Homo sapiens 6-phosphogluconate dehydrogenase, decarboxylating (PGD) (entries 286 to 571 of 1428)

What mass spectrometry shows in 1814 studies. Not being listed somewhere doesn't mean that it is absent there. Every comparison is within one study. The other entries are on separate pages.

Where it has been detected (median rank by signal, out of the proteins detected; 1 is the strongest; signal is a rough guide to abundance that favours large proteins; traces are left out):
• SIG-M5 cells  rank 230 of 5800 (1 study)
• LGG275 astrocytoma cells  rank 220 of 5300 (1 study)
• KM12C cells  rank 250 of 6800 (1 study)
• iPSC-derived neural stem cells  rank 120 of 1500 (1 study)
• HaCaT cells (Homo sapiens with Human alphaherpesvirus 1)  rank 230 of 5800 (1 study)
• HFFF-TERT fibroblasts (Homo sapiens with human cytomegalovirus)  rank 230 of 5800 (1 study)
• platelets  rank 170 of 3100 (7 studies, 120 to 220)
• cultured cancer cells  rank 280 of 8300 (1 study)
• subcutaneous adipose tissue  rank 170 of 3100 (4 studies, 83 to 360)
• acute myeloid leukemia cells  rank 200 of 4300 (1 study)
• cholangiocytes  rank 270 of 7500 (1 study)
• renal proximal tubular epithelial cells  rank 270 of 7500 (1 study)
• iPS cells  rank 180 of 3400 (5 studies, 150 to 450)
• glioblastoma  rank 180 of 3400 (8 studies, middle half 130 to 260)
• patient-derived tumoroids  rank 250 of 6600 (1 study)
• AsPC-1 cells  rank 200 of 4000 (3 studies, 110 to 230)
• sputum  rank 97 of 960 (5 studies, 65 to 290)
• 92-1 cells  rank 170 of 2900 (1 study)
• iPSC-derived cardiomyocyte differentiation culture  rank 210 of 4400 (1 study)
• A2780 cells  rank 250 of 6100 (4 studies, 170 to 640)
• lung tumor  rank 220 of 4700 (5 studies, 120 to 320)
• iPSC-derived retinal pigment epithelium  rank 280 of 7600 (1 study)
• GSC456 glioblastoma stem cells  rank 260 of 7000 (1 study)
• SK-HEP-1 cells  rank 190 of 3600 (1 study)
• gingival crevicular fluid  rank 95 of 880 (1 study)
• teratoma  rank 190 of 3400 (1 study)
• RPE1 cells  rank 180 of 3000 (6 studies, 56 to 240)
• vertebral bone marrow  rank 89 of 760 (1 study)
• BJ-5ta cells  rank 260 of 6400 (1 study)
• MCF7 cells  rank 210 of 4100 (38 studies, middle half 160 to 300)
• MOLT-16 cells  rank 190 of 3400 (1 study)
• BT-474 cells  rank 250 of 5800 (4 studies, 120 to 340)
• SK-MEL-147 cells  rank 290 of 8000 (1 study)
• hepatic progenitor cells  rank 190 of 3400 (1 study)
• LS174T cells  rank 220 of 4700 (2 studies, 210 to 240)
• 22Rv1 cells  rank 230 of 5100 (9 studies, middle half 140 to 280)
• visceral adipose tissue  rank 160 of 2300 (3 studies, 140 to 210)
• HepG2 cells  rank 250 of 5800 (21 studies, middle half 200 to 350)
• HUVEC-CS cells  rank 250 of 5900 (1 study)
• T-REx-293 cells  rank 280 of 7100 (2 studies, 230 to 320)
• skeletal muscle myotubes  rank 190 of 3400 (2 studies, 120 to 260)
• RD cells  rank 290 of 7700 (2 studies, 180 to 400)
• HEK293A cells  rank 220 of 4400 (1 study)
• olfactory neuroepithelial cells  rank 180 of 2900 (1 study)
• jejunal enterocytes  rank 260 of 6200 (1 study)
• TEX cells  rank 270 of 6800 (1 study)
• AML cells  rank 260 of 6000 (3 studies, 100 to 490)
• CD34+ bone marrow cells  rank 220 of 4100 (1 study)
• ChiPS4 cells  rank 210 of 3900 (1 study)
• C1R cells  rank 160 of 2200 (1 study)
• cervical squamous cell carcinoma cells  rank 270 of 6300 (1 study)
• red blood cells  rank 76 of 480 (8 studies, middle half 73 to 100)
• brainstem organoids  rank 190 of 3000 (1 study)
• umbilical vein endothelial cells  rank 220 of 4100 (6 studies, 170 to 460)
• lymphoblastoid cells  rank 210 of 3600 (2 studies, 170 to 250)
• colon organoids  rank 200 of 3300 (3 studies, 190 to 270)
• saliva  rank 80 of 540 (15 studies, middle half 52 to 100)
• CaOV3 cells  rank 250 of 5000 (1 study)
• HT-1080 cells  rank 250 of 5000 (5 studies, 210 to 380)
• granulosa cells  rank 220 of 4000 (4 studies, 140 to 280)
• HFFF2 cells  rank 280 of 6700 (1 study)
• valve interstitial cells  rank 300 of 7600 (1 study)
• Caco-2 cells  rank 230 of 4500 (7 studies, 120 to 490)
• Tig120 fibroblasts  rank 200 of 3500 (1 study)
• hippocampal graft (Homo sapiens with Mus musculus)  rank 300 of 7600 (1 study)
• Huh7 cells (Homo sapiens with Severe acute respiratory syndrome coronavirus 2)  rank 270 of 5900 (2 studies, 260 to 280)
• Huh7 cells  rank 290 of 6900 (13 studies, middle half 130 to 450)
• CD4+ CAR-T cells  rank 250 of 5100 (1 study)
• gastric cancer cell lines  rank 310 of 7500 (1 study)
• skull  rank 230 of 4200 (2 studies, 140 to 320)
• BT-20 cells  rank 280 of 6000 (2 studies, 150 to 400)
• tumor interstitial fluid  rank 130 of 1400 (2 studies, 110 to 150)
• OVCAR-3 cells  rank 300 of 7300 (3 studies, 160 to 340)
• SW480 cells  rank 290 of 6500 (9 studies, middle half 260 to 330)
• reticulocytes  rank 120 of 1200 (1 study)
• DU145 cells  rank 280 of 6200 (2 studies, 160 to 400)
• P12-ICHIKAWA cells  rank 210 of 3300 (1 study)
• colorectal tumor  rank 230 of 4000 (5 studies, 140 to 350)
• ovarian tumor  rank 310 of 7300 (3 studies, 290 to 430)
• HEK293 cells  rank 260 of 5300 (54 studies, middle half 190 to 400)
• blood platelets  rank 180 of 2600 (4 studies, 150 to 240)
• HMy2.C1R cells  rank 320 of 7700 (1 study)
• Hs68 cells  rank 120 of 1200 (1 study)
• ALL-SIL cells  rank 210 of 3300 (1 study)
• jejunal mucosa  rank 300 of 6400 (1 study)
• SKOV3-IP1 cells  rank 290 of 6300 (1 study)
• stem cell-derived islets  rank 250 of 4700 (1 study)
• hTERT RPE-1 cells  rank 310 of 7100 (3 studies, 230 to 410)
• RERF-LC-KJ cells  rank 210 of 3300 (1 study)
• HBEC3-KT cells  rank 250 of 4600 (1 study)
• cancer cell lines  rank 310 of 6900 (2 studies, 270 to 350)
• Caki-2 cells  rank 170 of 2100 (2 studies, 140 to 200)
• kidney tubulointerstitium  rank 310 of 6800 (1 study)
• mesangial cells  rank 310 of 6800 (1 study)
• pancreatic tumor  rank 270 of 5100 (4 studies, 220 to 400)
• luminal progenitor cells  rank 290 of 5800 (1 study)
• HPAC cells  rank 180 of 2400 (3 studies, 120 to 240)
• RPMI 8226 cells  rank 210 of 3200 (2 studies, 180 to 250)
• H4 neuroglioma cells  rank 220 of 3500 (1 study)
• PSN1 cells  rank 360 of 8900 (1 study)
• PC-3 cells  rank 290 of 5800 (10 studies, middle half 230 to 320)
• aortic smooth muscle cells  rank 280 of 5300 (1 study)
• BT40 cells  rank 260 of 4600 (1 study)
• drain fluid  rank 150 of 1500 (1 study)
• chronic lymphocytic leukemia cells  rank 240 of 3800 (3 studies, 230 to 310)
• MM.1S cells  rank 290 of 5600 (8 studies, middle half 200 to 360)
• LP-1 cells  rank 350 of 8100 (1 study)
• olfactory mucosa  rank 220 of 3300 (1 study)
• MFM223 and MDA-MB-231 cells  rank 320 of 6900 (1 study)
• oral squamous cell carcinoma  rank 260 of 4600 (1 study)
• HCT116 cells  rank 280 of 5100 (34 studies, middle half 210 to 310)
• HPB-ALL cells  rank 220 of 3200 (1 study)
• Panc-1 cells  rank 290 of 5600 (8 studies, middle half 230 to 330)
• U2OS cells  rank 270 of 4800 (20 studies, middle half 200 to 350)
• T47D cells  rank 260 of 4300 (8 studies, middle half 230 to 280)
• intervertebral disc  rank 150 of 1400 (1 study)
• KBM-7 cells  rank 340 of 7500 (1 study)
• liver sinusoidal endothelial cells  rank 330 of 6800 (1 study)
• iPSC-derived cardioids  rank 270 of 4600 (1 study)
• dermal lymphatic endothelial cells  rank 270 of 4600 (1 study)
• mesenchymal stem cells  rank 270 of 4800 (4 studies, 190 to 1600)
• saliva (microbial community with Homo sapiens)  rank 130 of 1100 (1 study)
• sperm  rank 200 of 2600 (9 studies, middle half 160 to 220)
• SK-N-BE(2) cells (Homo sapiens with Human alphaherpesvirus 3)  rank 300 of 5600 (1 study)
• HT-29 cells  rank 340 of 7100 (6 studies, 170 to 620)
• ERα-CALUX cells  rank 280 of 4700 (1 study)
• H460 cells  rank 280 of 4800 (2 studies, 200 to 350)
• mammary epithelial and breast cancer cell lines  rank 260 of 4300 (1 study)
• blood  rank 120 of 950 (3 studies, 120 to 130)
• SUM159PT cells  rank 300 of 5600 (6 studies, 140 to 580)
• TT cells  rank 360 of 8100 (1 study)
• endometrial stromal cells  rank 140 of 1300 (1 study)
• Huh7 cells (Homo sapiens with SARS coronavirus)  rank 320 of 6500 (1 study)
• hepatocyte-like cells  rank 230 of 3300 (1 study)
• SW620 cells  rank 290 of 5000 (6 studies, 250 to 440)
• gingival fibroblasts (Homo sapiens with Human alphaherpesvirus 1)  rank 290 of 5200 (1 study)
• Expi293F cells  rank 240 of 3400 (1 study)
• osteoblasts  rank 340 of 7100 (1 study)
• olfactory bulb  rank 230 of 3000 (2 studies, 220 to 230)
• iPSC-derived cardiomyocytes  rank 280 of 4600 (8 studies, middle half 220 to 520)
• H1299 cells  rank 350 of 7300 (3 studies, 200 to 440)
• brainstem  rank 260 of 4000 (1 study)
• SeAx cells  rank 240 of 3500 (1 study)
• gingiva  rank 160 of 1400 (1 study)
• ReN-derived astrocytes  rank 200 of 2300 (1 study)
• keratinocytes  rank 270 of 4100 (6 studies, 230 to 370)
• LM2 cells  rank 360 of 7400 (1 study)
• trophoblast stem cells  rank 300 of 5200 (2 studies, 260 to 350)
• OVSAHO cells  rank 300 of 5000 (1 study)
• LN-229 cells  rank 190 of 2000 (2 studies, 150 to 230)
• SW48 cells  rank 240 of 3400 (1 study)
• RD cells (Homo sapiens with Enterovirus A71)  rank 220 of 2600 (1 study)
• bone marrow stromal cells  rank 220 of 2800 (2 studies, 210 to 240)
• HCC1937 cells  rank 270 of 4100 (1 study)
• HAP1 cells  rank 360 of 7000 (12 studies, middle half 290 to 430)
• HFFF-TERT fibroblasts  rank 350 of 6900 (2 studies, 180 to 520)
• SW480 and SW620 cells  rank 260 of 3700 (1 study)
• 1BR3-hTERT cells  rank 370 of 7400 (1 study)
• iPSC-derived cardiac cells  rank 350 of 6800 (1 study)
• BxPC-3 cells  rank 250 of 3300 (3 studies)
• embryonic stem cells  rank 360 of 7100 (6 studies, 160 to 510)
• SK-N-SH cells (Homo sapiens with Severe acute respiratory syndrome coronavirus 2)  rank 300 of 4600 (1 study)
• WM239A cells  rank 370 of 7200 (1 study)
• Ramos cells  rank 290 of 4500 (5 studies, 240 to 300)
• Hep3B2.1-7 cells  rank 350 of 6600 (1 study)
• SW1990 cells  rank 360 of 7000 (1 study)
• SUP-T1 cells  rank 230 of 2700 (2 studies, 150 to 300)
• D283 Med cells  rank 430 of 9600 (1 study)
• dorsolateral prefrontal cortex  rank 230 of 2800 (1 study)
• bile  rank 200 of 2000 (2 studies, 160 to 240)
• QBI-293 cells  rank 370 of 7000 (1 study)
• kidney organoids  rank 270 of 3800 (2 studies, 130 to 420)
• MIA PaCa-2 cells  rank 320 of 5100 (13 studies, middle half 220 to 360)
• WM-266-4 cells  rank 220 of 2500 (1 study)
• PNT1A cells  rank 320 of 5300 (1 study)
• UPMD2 cells  rank 250 of 3200 (1 study)
• ventricular zone  rank 220 of 2600 (1 study)
• pleura  rank 330 of 5500 (1 study)
• wound fluid  rank 120 of 750 (1 study)
• tumor  rank 350 of 6200 (1 study)
• LPS141 cells  rank 360 of 6600 (1 study)
• lymph node perfusate  rank 170 of 1500 (1 study)
• dermal fibroblasts  rank 330 of 5300 (10 studies, middle half 300 to 470)
• SK-MEL-28 cells  rank 380 of 7000 (2 studies, 330 to 420)
• 143B cells  rank 300 of 4500 (1 study)
• Huh7 cells (Homo sapiens with MERS coronavirus)  rank 370 of 6900 (1 study)
• ACH-3P cells  rank 230 of 2600 (1 study)
• glioblastoma tumor  rank 260 of 3100 (1 study)
• oral squamous cell carcinoma tissue  rank 190 of 1700 (1 study)
• myotubes  rank 230 of 2500 (3 studies, 120 to 270)
• ES-2 cells  rank 320 of 4800 (1 study)
• head and neck squamous cell carcinoma tumor  rank 440 of 9200 (1 study)
• HFF-1 cells  rank 310 of 4700 (4 studies, 250 to 420)
• endometrium  rank 290 of 4000 (1 study)
• embryoid bodies  rank 390 of 7200 (1 study)
• high-grade glioma  rank 270 of 3500 (2 studies, 210 to 330)
• KM12SM cells  rank 380 of 6700 (1 study)
• colon cancer cells  rank 360 of 6100 (1 study)
• bladder cancer cell lines  rank 320 of 4900 (1 study)
• SNU-C5 cells (Homo sapiens with Escherichia coli)  rank 440 of 9100 (1 study)
• medulla oblongata  rank 250 of 2900 (1 study)
• OPM-2 cells  rank 420 of 8100 (1 study)
• H226 cells  rank 260 of 3100 (1 study)
• surgical drain fluid  rank 190 of 1700 (1 study)
• LX-2 cells  rank 400 of 7300 (2 studies, 280 to 520)
• SNU-387 cells  rank 370 of 6300 (2 studies, 260 to 490)
• Burkitt lymphoma tumor  rank 330 of 4900 (1 study)
• pancreatic stellate cells  rank 250 of 2800 (2 studies, 160 to 340)
• myospheres  rank 230 of 2500 (1 study)
• pancreatic ductal adenocarcinoma xenograft (Homo sapiens with Mus musculus)  rank 250 of 2800 (1 study)
• 786-O cells  rank 160 of 1100 (4 studies, 24 to 320)
• MCF10A cells  rank 280 of 3400 (11 studies, middle half 230 to 380)
• HFFF-TERT fibroblasts (Homo sapiens with Vaccinia virus)  rank 400 of 6900 (2 studies, 200 to 600)
• MKL-1 cells (Homo sapiens with Merkel cell polyomavirus)  rank 300 of 3900 (1 study)
• SNU-C5 cells  rank 420 of 8000 (1 study)
• cervix  rank 100 of 460 (1 study)
• retina  rank 300 of 4100 (2 studies, 120 to 490)
• epithelium overlying fibroblastic foci  rank 240 of 2500 (1 study)
• sonicate fluid  rank 210 of 1900 (2 studies, 180 to 230)
• ileum  rank 280 of 3500 (1 study)
• urothelial cells  rank 420 of 7500 (1 study)
• Caco-2 cells (Homo sapiens with Severe acute respiratory syndrome coronavirus 2)  rank 340 of 5100 (4 studies, 210 to 450)
• liver  rank 330 of 4700 (21 studies, middle half 280 to 440)
• epidermis of skin equivalent  rank 290 of 3700 (1 study)
• KM12L4a cells  rank 370 of 5600 (1 study)
• honeycomb cyst airway  rank 290 of 3500 (1 study)
• HFF-1 cells (Homo sapiens with Monkeypox virus)  rank 270 of 3000 (1 study)
• urothelial cells (Homo sapiens with BK polyomavirus)  rank 420 of 7500 (1 study)
• SF188 cells  rank 260 of 2800 (1 study)
• melanoma  rank 420 of 7300 (3 studies, 130 to 460)
• SK-N-BE(2)-C cells  rank 340 of 4700 (1 study)
• MD55A3 cells  rank 430 of 7700 (1 study)
• coronary artery smooth muscle cells  rank 300 of 3600 (2 studies, 270 to 320)
• astrocytes  rank 310 of 4000 (3 studies, 170 to 450)
• Purkinje cells  rank 290 of 3400 (1 study)
• bronchoalveolar lavage fluid  rank 210 of 1800 (5 studies, 170 to 320)
• HFE cells  rank 200 of 1700 (1 study)
• NCH82 cells  rank 250 of 2600 (1 study)
• transplanted colon organoids  rank 340 of 4700 (1 study)
• HEK293T cells  rank 340 of 4700 (50 studies, middle half 240 to 480)
• HaCaT cells  rank 240 of 2300 (10 studies, middle half 210 to 280)
• cytotrophoblast progenitor cells  rank 270 of 2900 (1 study)
• skin fibroblasts  rank 320 of 3900 (10 studies, middle half 260 to 350)
• MKN cells  rank 240 of 2200 (1 study)
• 293T cells  rank 370 of 5400 (2 studies, 250 to 490)
• BE(2)-C cells  rank 370 of 5400 (2 studies, 330 to 420)
• SNU-423 cells  rank 410 of 6600 (1 study)
• COR-L24 cells  rank 470 of 8500 (1 study)
• Calu-3 cells  rank 440 of 7400 (2 studies, 240 to 640)
• skin tumor  rank 300 of 3500 (2 studies, 270 to 340)
• synovial membrane  rank 430 of 7000 (1 study)
• AC16 cells  rank 410 of 6500 (2 studies, 360 to 460)
• tumor pericytes  rank 380 of 5600 (1 study)
• thymus  rank 290 of 3100 (1 study)
• OCI-Ly1 cells  rank 460 of 7900 (1 study)
• synovial fibroblasts  rank 240 of 2200 (3 studies, 160 to 750)
• lung  rank 290 of 3100 (11 studies, middle half 220 to 390)
• WaGa cells (Homo sapiens with Merkel cell polyomavirus)  rank 340 of 4200 (1 study)
• meibomian gland carcinoma cells  rank 320 of 3800 (1 study)
• colon mucosa  rank 320 of 3700 (4 studies, 210 to 440)
• adipose tissue mast cells  rank 280 of 3000 (1 study)
• primary hepatocytes  rank 370 of 4900 (3 studies, 330 to 420)
• LNCaP-abl cells  rank 230 of 1900 (1 study)
• VCaP cells  rank 420 of 6300 (2 studies, 410 to 420)
• memory T cells  rank 390 of 5500 (1 study)
• A431 cells  rank 420 of 6200 (4 studies, 280 to 2500)
• anus  rank 270 of 2600 (1 study)
• carotid atherosclerotic plaque  rank 290 of 3000 (2 studies, 160 to 430)
• SK-N-BE(2) cells  rank 430 of 6600 (2 studies, 340 to 530)
• HepaRG cells  rank 250 of 2200 (3 studies, 240 to 250)
• A375 cells  rank 400 of 5600 (16 studies, middle half 340 to 480)
• trophectoderm stem cells  rank 300 of 3000 (1 study)
• MCF7-TR cells  rank 190 of 1300 (1 study)
• HPDE cells  rank 270 of 2500 (1 study)
• OSU-CLL cells  rank 160 of 840 (1 study)
• premotor cortex  rank 330 of 3700 (1 study)
• prostate tumor xenograft  rank 210 of 1500 (1 study)
• EGI-1 cells  rank 410 of 5800 (1 study)
• mural thrombus  rank 230 of 1700 (1 study)
• bone marrow mesenchymal progenitor cells  rank 320 of 3500 (1 study)
• HEK293T cells (Homo sapiens with Severe acute respiratory syndrome coronavirus 2)  rank 400 of 5200 (1 study)
• metastatic tumor  rank 250 of 2100 (1 study)
• white matter  rank 280 of 2600 (5 studies, 260 to 520)
• thyroid gland  rank 350 of 4000 (3 studies, 220 to 490)
• DKFZ-BT40 cells  rank 410 of 5600 (1 study)
• ECRF24 cells  rank 320 of 3300 (1 study)